## Oryza sativa LOC_Os11g29190 Small ribosomal subunit protein uS7c

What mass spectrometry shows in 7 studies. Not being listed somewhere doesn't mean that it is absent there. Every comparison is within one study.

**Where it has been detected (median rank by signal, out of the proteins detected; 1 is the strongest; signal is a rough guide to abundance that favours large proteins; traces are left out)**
- cultured cells | #160 of 1900 (1 study)
- leaf | #250 of 2200 (4 studies, 98 to 380)
- leaf (Oryza sativa with Magnaporthe oryzae) | #490 of 2300 (1 study)
- anther | #450 of 1700 (1 study)
- shoot (Oryza sativa with Rhizoctonia solani) | #1100 of 4300 (1 study)
- shoot | #1100 of 4300 (1 study)